== Chaetomium thermophilum Peroxisomal hydratase-dehydrogenase-epimerase (CTHT_0039010) ==

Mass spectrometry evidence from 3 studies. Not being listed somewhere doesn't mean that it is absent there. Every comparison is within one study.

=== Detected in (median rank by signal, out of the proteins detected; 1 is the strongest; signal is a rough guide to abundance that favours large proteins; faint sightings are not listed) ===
  mycelium; no. 81 of 3700 (1 study)
  cultured cells; no. 620 of 5000 (1 study)

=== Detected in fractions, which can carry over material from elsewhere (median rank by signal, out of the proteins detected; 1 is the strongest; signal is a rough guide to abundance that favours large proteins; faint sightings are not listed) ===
  cultured cells, high-molecular-weight SEC fractions; no. 300 of 3000 (1 study)